LOC100284266, W2 domain-containing protein in Zea mays

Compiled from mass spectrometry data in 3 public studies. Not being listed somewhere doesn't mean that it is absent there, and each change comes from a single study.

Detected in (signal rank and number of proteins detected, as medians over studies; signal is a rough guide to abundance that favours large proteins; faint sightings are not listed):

• root	rank 790 of 2200 (3 studies, 610 to 1500)
• leaf	rank 940 of 1500 (1 study)

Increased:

• leaves of popcorn maize seedlings of the osmotic-sensitive inbred line 1877-3 | PEG osmotic stress vs control in sensitive line | 2.3x (n=3)